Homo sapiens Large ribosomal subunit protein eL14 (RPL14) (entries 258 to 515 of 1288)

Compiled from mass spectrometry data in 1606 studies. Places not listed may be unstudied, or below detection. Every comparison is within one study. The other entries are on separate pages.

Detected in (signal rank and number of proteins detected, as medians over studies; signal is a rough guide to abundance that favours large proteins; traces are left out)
OCI-AML2 cells  rank 330 of 5200 (2 studies, 150 to 510)
ascending colon  rank 220 of 2300 (1 study)
nasal epithelium ALI culture (Homo sapiens with Severe acute respiratory syndrome coronavirus 2)  rank 300 of 4300 (1 study)
PSN1 cells  rank 430 of 8900 (1 study)
cytotrophoblast progenitor cells  rank 250 of 2900 (1 study)
blastocyst  rank 350 of 5800 (1 study)
LS174T cells  rank 320 of 4700 (2 studies, 130 to 510)
HEL cells  rank 340 of 5500 (1 study)
KURAMOCHI cells  rank 330 of 5100 (1 study)
Panc-1 cells  rank 350 of 5600 (8 studies, middle half 190 to 560)
HPNE cells  rank 330 of 4900 (1 study)
A549 cells (Homo sapiens with Influenza A virus)  rank 390 of 7100 (4 studies, 290 to 1000)
LNCaP cells  rank 330 of 5000 (8 studies, middle half 230 to 520)
A549-ACE2 cells  rank 350 of 5700 (3 studies, 160 to 440)
CHLA-266 cells  rank 250 of 2700 (1 study)
mature scar  rank 180 of 1400 (1 study)
MCF7 cells  rank 300 of 4000 (37 studies, middle half 210 to 480)
brain microvascular endothelial cells  rank 330 of 4900 (5 studies, 130 to 570)
embryo  rank 160 of 1200 (1 study)
CCRF-CEM cells  rank 290 of 3600 (1 study)
HepaRG cells  rank 220 of 2200 (3 studies, 180 to 930)
H226 cells  rank 270 of 3100 (1 study)
iPSC-derived neural stem cells  rank 180 of 1500 (1 study)
enteroids  rank 380 of 6300 (1 study)
AML blasts  rank 360 of 5800 (2 studies, 110 to 620)
MRC-5 cells (Homo sapiens with Simian adenovirus Y25 with Severe acute respiratory syndrome coronavirus 2)  rank 370 of 5900 (1 study)
U937 cells  rank 350 of 5400 (6 studies, 140 to 980)
nasal epithelium ALI culture  rank 320 of 4300 (1 study)
primary hepatocytes  rank 340 of 4900 (3 studies, 330 to 390)
OE33 cells  rank 330 of 4600 (2 studies, 250 to 400)
melanoma tumor  rank 250 of 2700 (1 study)
osteoblasts  rank 410 of 7100 (1 study)
P12-ICHIKAWA cells  rank 280 of 3300 (1 study)
LNCaP AI cells  rank 400 of 6700 (1 study)
brainstem organoids  rank 270 of 3000 (1 study)
KM12 cells  rank 360 of 5500 (2 studies, 78 to 650)
A431 cells  rank 380 of 6200 (4 studies, 140 to 990)
A549-ACE2 cells (Homo sapiens with Severe acute respiratory syndrome coronavirus 2)  rank 370 of 5700 (3 studies, 180 to 480)
bone marrow-derived mesenchymal stromal cells  rank 130 of 650 (1 study)
RKO cells  rank 360 of 5200 (9 studies, middle half 270 to 450)
HCT116 cells  rank 350 of 5100 (34 studies, middle half 230 to 460)
H4 neuroglioma cells  rank 290 of 3500 (1 study)
HSMM-C3 cells  rank 320 of 4100 (1 study)
transplanted colon organoids  rank 340 of 4700 (1 study)
kidney organoids  rank 310 of 3800 (2 studies, 220 to 400)
OVCAR-8 cells  rank 390 of 6000 (3 studies, 150 to 1900)
cardiac fibroblasts  rank 280 of 3200 (2 studies, 210 to 360)
N/TERT keratinocytes  rank 340 of 4700 (1 study)
tumor pericytes  rank 380 of 5600 (1 study)
amniotic fluid cells  rank 260 of 2700 (1 study)
UMRC-2 cells  rank 250 of 2400 (1 study)
Ewing sarcoma cells  rank 430 of 7300 (1 study)
A549 cells (Homo sapiens with Simian adenovirus Y25 with Severe acute respiratory syndrome coronavirus 2)  rank 410 of 6400 (1 study)
ACHN cells  rank 300 of 3400 (1 study)
breast lobules  rank 150 of 900 (1 study)
fibroblasts (Homo sapiens with Murine respirovirus)  rank 440 of 7300 (1 study)
HFF-1 cells (Homo sapiens with Monkeypox virus)  rank 280 of 3000 (1 study)
HaCaT cells  rank 250 of 2300 (10 studies, middle half 200 to 500)
fibroblasts  rank 390 of 5700 (6 studies, 170 to 1100)
TIG-3 cells  rank 420 of 6700 (1 study)
SK-N-SH cells (Homo sapiens with Japanese encephalitis virus)  rank 290 of 3200 (1 study)
bronchial epithelial cells  rank 320 of 3700 (3 studies, 91 to 500)
H1688 cells  rank 240 of 2200 (1 study)
bone marrow mesenchymal stem cells  rank 330 of 4000 (3 studies, 220 to 360)
MKN cells  rank 250 of 2200 (1 study)
2102Ep cells  rank 300 of 3200 (1 study)
A673 cells  rank 400 of 5900 (2 studies, 290 to 510)
monocytes (Homo sapiens with Zika virus)  rank 280 of 2800 (1 study)
D283 Med cells  rank 510 of 9600 (1 study)
KG-1a cells  rank 410 of 6000 (1 study)
iPSC-derived neural stem cells (Homo sapiens with Zika virus)  rank 200 of 1500 (1 study)
iPSC-derived cardioids  rank 360 of 4600 (1 study)
activated CD4+ T cells  rank 310 of 3400 (1 study)
LN-18 cells  rank 250 of 2300 (1 study)
ovarian tumor  rank 460 of 7300 (3 studies, 200 to 490)
EOL-1 cells  rank 410 of 5900 (1 study)
ChiPS4 cells  rank 330 of 3900 (1 study)
giant cell tumor of bone cells  rank 450 of 7000 (1 study)
SK-N-SH cells (Homo sapiens with West Nile virus)  rank 300 of 3200 (1 study)
PLB-985 cells  rank 420 of 5900 (1 study)
T cells  rank 330 of 3700 (7 studies, 70 to 1300)
naive T cells  rank 400 of 5400 (1 study)
maternal-fetal contact region  rank 190 of 1200 (1 study)
pancreatic stellate cells  rank 280 of 2600 (2 studies, 270 to 280)
HPB-ALL cells  rank 310 of 3200 (1 study)
aortic smooth muscle cells  rank 400 of 5300 (1 study)
bone marrow mesenchymal stromal cells  rank 380 of 4800 (2 studies, 290 to 460)
mesenchymal stem cells  rank 390 of 5100 (4 studies, 42 to 640)
SKM-1 cells  rank 430 of 6000 (1 study)
triple-negative breast cancer cells  rank 260 of 2300 (1 study)
WM239A cells  rank 470 of 7200 (1 study)
U251 cells  rank 410 of 5400 (3 studies, 260 to 490)
UT-7 cells  rank 420 of 5900 (1 study)
KG-1 cells  rank 430 of 6000 (1 study)
C3A cells  rank 330 of 3400 (1 study)
ML-2 cells  rank 420 of 5800 (1 study)
pericytes (Homo sapiens with Severe acute respiratory syndrome coronavirus 2)  rank 450 of 6500 (1 study)
THP-1 cells (Homo sapiens with Mycobacterium marinum)  rank 310 of 3100 (1 study)
skin fibroblasts  rank 350 of 3900 (10 studies, middle half 240 to 580)
Huh-7 Lunet cells  rank 290 of 2700 (1 study)
HCT-15 cells  rank 430 of 5900 (2 studies, 100 to 760)
DLD-1 cells  rank 350 of 3800 (9 studies, middle half 120 to 440)
vertebra  rank 420 of 5700 (1 study)
myoblasts  rank 290 of 2700 (2 studies, 240 to 340)
MIA PaCa-2 cells  rank 400 of 5100 (13 studies, middle half 140 to 530)
OKF6/TERT1 cells  rank 360 of 4100 (1 study)
bone marrow reticulocytes  rank 240 of 1700 (1 study)
HFF-1 cells (Homo sapiens with Human betaherpesvirus 5)  rank 400 of 5100 (1 study)
cancer-associated fibroblasts  rank 460 of 6700 (2 studies, 310 to 620)
adipose-derived stem cells  rank 320 of 3100 (1 study)
myocardium  rank 300 of 2800 (1 study)
olfactory neuroepithelial cells  rank 310 of 2900 (1 study)
MM6 cells  rank 440 of 5900 (1 study)
WM-266-4 cells  rank 290 of 2500 (1 study)
HCC827 cells  rank 390 of 4500 (2 studies, 190 to 590)
tonsil  rank 350 of 3600 (2 studies, 290 to 410)
A549 cells (Homo sapiens with Influenza B virus)  rank 420 of 5300 (1 study)
PEER cells  rank 340 of 3400 (1 study)
peripheral blood leukemia cells  rank 440 of 5600 (3 studies, 400 to 450)
conventional CD4+ T cells  rank 320 of 3000 (1 study)
HBEC3-KT cells  rank 400 of 4600 (1 study)
iPSC-derived myoblasts  rank 440 of 5700 (1 study)
gastric cancer cell lines  rank 510 of 7500 (1 study)
CD34+ hematopoietic stem/progenitor cells  rank 490 of 7000 (1 study)
PNT1A cells  rank 430 of 5300 (1 study)
H1975 cells  rank 320 of 3000 (1 study)
lung alveoli  rank 240 of 1700 (1 study)
H1792 cells  rank 320 of 2900 (1 study)
A549 cells (Homo sapiens with Severe acute respiratory syndrome coronavirus 2)  rank 380 of 4100 (4 studies, 280 to 770)
SK-N-SH cells  rank 340 of 3300 (1 study)
OCI-AML5 cells  rank 460 of 5900 (1 study)
2-cell embryo  rank 470 of 6100 (1 study)
NCI-H929 cells  rank 560 of 8500 (1 study)
N/TERT-1 keratinocytes  rank 500 of 6900 (1 study)
MO3.13 cells  rank 270 of 2000 (3 studies, 160 to 810)
prostate cancer cells  rank 410 of 4500 (4 studies, 80 to 990)
HK-2 cells  rank 410 of 4600 (2 studies, 170 to 660)
MNT-1 cells  rank 460 of 5800 (2 studies, 410 to 510)
mature monocyte-derived dendritic cells  rank 380 of 3800 (1 study)
22Rv1 cells  rank 440 of 5100 (9 studies, middle half 230 to 830)
endometrium  rank 380 of 4000 (1 study)
bile duct  rank 320 of 2800 (2 studies, 280 to 360)
colon goblet cells  rank 500 of 6800 (1 study)
CD3+ T cells  rank 340 of 3100 (1 study)
anterior lens capsule  rank 450 of 5500 (1 study)
amnion  rank 280 of 2100 (1 study)
MDA-MB-231 cells  rank 400 of 4300 (38 studies, middle half 240 to 770)
RS4;11 cells  rank 470 of 5800 (1 study)
air-liquid interface bronchial epithelial cultures (Homo sapiens with Rhinovirus C)  rank 270 of 1900 (1 study)
ME-1 cells  rank 470 of 5800 (1 study)
Caco-2 cells  rank 420 of 4500 (7 studies, 91 to 670)
dermal lymphatic endothelial cells  rank 420 of 4600 (1 study)
lentoid bodies  rank 580 of 8700 (1 study)
U1 cells (Homo sapiens with Human immunodeficiency virus 1)  rank 500 of 6400 (1 study)
GAMG cells  rank 520 of 7000 (2 studies, 300 to 750)
monocyte-derived mature dendritic cells  rank 390 of 3900 (1 study)
induced regulatory T cells  rank 370 of 3500 (1 study)
iPSC-derived microglia  rank 440 of 4800 (4 studies, 200 to 1100)
epidermal keratinocytes  rank 350 of 2900 (3 studies, 310 to 410)
MM.1S cells  rank 480 of 5600 (8 studies, middle half 260 to 630)
thyroid gland  rank 400 of 4000 (3 studies, 230 to 550)
SIG-M5 cells  rank 490 of 5800 (1 study)
intracellular in epithelial cells (Pseudomonas aeruginosa with Homo sapiens)  rank 420 of 4200 (1 study)
duodenum  rank 250 of 1500 (1 study)
low-density neutrophils  rank 370 of 3200 (1 study)
MRC-5 cells  rank 390 of 3500 (3 studies, 340 to 430)
HFFF2 cells (Homo sapiens with Human betaherpesvirus 5)  rank 540 of 6800 (1 study)
C-33 A cells  rank 240 of 1400 (1 study)
bronchial epithelial cells (Homo sapiens with Severe acute respiratory syndrome-related coronavirus)  rank 480 of 5400 (1 study)
BEAS-2B cells  rank 330 of 2500 (3 studies, 61 to 570)
Caki-1 cells  rank 310 of 2200 (3 studies, 170 to 490)
myoblasts (Homo sapiens with Zika virus)  rank 380 of 3300 (1 study)
HaCaT cells (Homo sapiens with Human alphaherpesvirus 1)  rank 500 of 5800 (1 study)
differentiated neurons  rank 380 of 3200 (1 study)
iPSC-derived neural stem cells (Homo sapiens with Dengue virus)  rank 260 of 1500 (1 study)
bronchial epithelial cells (Homo sapiens with Severe acute respiratory syndrome coronavirus 2)  rank 490 of 5400 (1 study)
ovary  rank 400 of 3600 (2 studies, 370 to 440)
naive B cells  rank 380 of 3300 (2 studies, 340 to 430)
skull  rank 440 of 4200 (2 studies, 330 to 540)
T47D cells  rank 440 of 4300 (8 studies, middle half 310 to 1300)
pancreatic cancer cells  rank 540 of 6300 (3 studies, 37 to 1700)
synovial fibroblasts  rank 530 of 6000 (1 study)
SU-DIPGXIII cells  rank 350 of 2600 (1 study)
Caki-2 cells  rank 310 of 2100 (2 studies, 260 to 360)
differentiated neural progenitor cells  rank 530 of 5900 (1 study)
dermal microvascular endothelial cells  rank 560 of 6700 (2 studies, 260 to 870)
iPSC-derived midbrain dopaminergic neurons  rank 570 of 6800 (2 studies, 200 to 930)
Kasumi-1 cells  rank 460 of 4500 (3 studies, 190 to 1900)
NB4 cells  rank 480 of 4900 (2 studies, 450 to 520)
A431/CCKBR cells  rank 410 of 3500 (1 study)
podocytes  rank 360 of 2700 (2 studies, 310 to 400)
bone marrow stromal cells  rank 370 of 2800 (2 studies, 310 to 430)
regulatory T cells  rank 390 of 3100 (1 study)
peripheral blood AML blasts  rank 520 of 5500 (1 study)
jejunal mucosa  rank 560 of 6400 (1 study)
foreskin fibroblasts  rank 380 of 3000 (3 studies, 290 to 2300)
KCNR cells  rank 660 of 8700 (1 study)
THP-1 macrophages  rank 400 of 3200 (11 studies, middle half 370 to 650)
Mono-Mac-6 cells  rank 540 of 6000 (1 study)
osteosarcoma cells  rank 590 of 7100 (1 study)
glioblastoma stem cells  rank 380 of 2900 (2 studies, 290 to 480)
AsPC-1 cells  rank 450 of 4000 (3 studies, 320 to 1000)
colon  rank 470 of 4300 (9 studies, middle half 430 to 820)
NCI-H838 cells  rank 400 of 3100 (1 study)
bone marrow mesenchymal progenitor cells  rank 420 of 3500 (1 study)
distal colon  rank 280 of 1600 (1 study)
UPMD2 cells  rank 400 of 3200 (1 study)
JJN-3 cells  rank 660 of 8400 (1 study)
OE19 cells  rank 410 of 3200 (1 study)
granulosa cells  rank 450 of 4000 (4 studies, 120 to 740)
monocyte-derived mature dendritic cells (Homo sapiens with Human alphaherpesvirus 1)  rank 450 of 3900 (1 study)
A-498 cells  rank 530 of 5300 (2 studies, 320 to 740)
OMM2.5 cells  rank 420 of 3400 (1 study)
HSB-2 cells  rank 420 of 3300 (1 study)
decidua  rank 320 of 1900 (1 study)
lung tumor  rank 500 of 4700 (5 studies, 420 to 2100)
mature monocyte-derived dendritic cells (Homo sapiens with human herpesvirus 2)  rank 450 of 3800 (1 study)
valve interstitial cells  rank 630 of 7600 (1 study)
proximal colon  rank 290 of 1600 (1 study)
mature monocyte-derived dendritic cells (Homo sapiens with human herpesvirus 1)  rank 450 of 3800 (1 study)
CD8+ T cells  rank 360 of 2400 (4 studies, 89 to 460)
breast tumor  rank 450 of 3700 (8 studies, middle half 370 to 520)
SeAx cells  rank 440 of 3500 (1 study)
ventricular zone  rank 380 of 2600 (1 study)
pancreatic ductal adenocarcinoma cells  rank 280 of 1400 (1 study)
MKL-1 cells (Homo sapiens with Merkel cell polyomavirus)  rank 460 of 3900 (1 study)
RPMI-8226 cells  rank 520 of 4900 (3 studies, 110 to 720)
CD4+CCR6+ T cells  rank 530 of 5000 (1 study)
HEL92.1.7 cells  rank 570 of 5800 (1 study)
cerebral organoids  rank 550 of 5400 (9 studies, middle half 260 to 680)
NCI-H292 cells  rank 340 of 2000 (1 study)
IMR-32 cells  rank 420 of 3200 (1 study)
ECRF24 cells  rank 430 of 3300 (1 study)
cortical organoids  rank 520 of 4800 (5 studies, 460 to 1800)
stem cell-derived islets  rank 520 of 4700 (1 study)
hepatocytes  rank 450 of 3500 (7 studies, 340 to 590)
vertebra bone marrow  rank 560 of 5400 (1 study)
PL-21 cells  rank 580 of 5700 (1 study)
liver  rank 530 of 4700 (20 studies, middle half 410 to 930)
pancreatic neuroendocrine neoplasm  rank 650 of 7000 (1 study)
Huh1 cells  rank 590 of 5900 (2 studies, 68 to 1100)
ReN-derived astrocytes  rank 370 of 2300 (1 study)
Ewing sarcoma xenograft tumors (Homo sapiens with Mus musculus)  rank 580 of 5600 (1 study)
pancreatic islets  rank 530 of 4700 (3 studies, 360 to 680)
HPDE cells  rank 390 of 2500 (1 study)
dental pulp stem cells  rank 520 of 4400 (1 study)
HGEK-16 gingival keratinocytes  rank 440 of 3100 (1 study)
Huh7 cells (Homo sapiens with Severe acute respiratory syndrome coronavirus 2)  rank 600 of 5900 (2 studies, 420 to 790)
bone marrow leukemic blasts  rank 370 of 2200 (1 study)
HepAD38 cells  rank 520 of 4400 (1 study)
NCI-H1650 cells  rank 460 of 3300 (1 study)
HGEK-16 gingival keratinocytes (Homo sapiens with Aggregatibacter aphrophilus with Aggregatibacter actinomycetemcomitans)  rank 460 of 3300 (1 study)
A549 cells (Homo sapiens with Human adenovirus C serotype 5)  rank 600 of 5600 (1 study)
HGEK-16 gingival keratinocytes (Homo sapiens with Aggregatibacter actinomycetemcomitans)  rank 460 of 3300 (1 study)
ileum  rank 480 of 3500 (1 study)
SiHa cells  rank 300 of 1400 (1 study)
HFFF2 cells  rank 660 of 6700 (1 study)
HD-MB03 cells  rank 530 of 4300 (2 studies, 200 to 860)